# Bacillus subtilis sdaAB (Probable L-serine dehydratase, beta chain)

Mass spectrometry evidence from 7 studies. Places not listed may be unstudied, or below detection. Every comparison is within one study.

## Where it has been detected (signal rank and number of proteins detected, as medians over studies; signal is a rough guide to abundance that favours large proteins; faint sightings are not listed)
- cultured cells | #710 of 1700 (5 studies, 420 to 980)
- pellicle biofilm | #1000 of 2500 (1 study)

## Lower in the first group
- 75 g/L surfactin (10 min) vs untreated, in Bacillus subtilis strain 168 (KM0) cells grown in mineral salt medium: 1.8-fold (n=3)
- 20 h vs 8 h of biofilm growth, in pellicle biofilm of Bacillus subtilis NCIB 3610: 2-fold (n=3)
- 32 h vs 8 h of biofilm growth, in pellicle biofilm of Bacillus subtilis NCIB 3610: 1.7-fold (n=3)